Ajuba (LIM domain-containing protein ajuba) in Rattus norvegicus

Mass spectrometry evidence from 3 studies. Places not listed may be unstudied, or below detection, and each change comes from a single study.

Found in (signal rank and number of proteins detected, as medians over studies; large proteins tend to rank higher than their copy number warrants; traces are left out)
  heart primordium | rank 2200 of 7200 (1 study)
  primitive heart tube | rank 2700 of 7100 (1 study)
  glomerulus | rank 4000 of 6200 (1 study)

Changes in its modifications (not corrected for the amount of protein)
  S143 phosphorylation (Q5U2Z2): hyperosmotic stress vs untreated, in differentiated rat L6 myotubes: 7.6× lower (n=3)
  S89 phosphorylation (Q5U2Z2): hyperosmotic stress vs untreated, in differentiated rat L6 myotubes: 3.2× higher (n=3)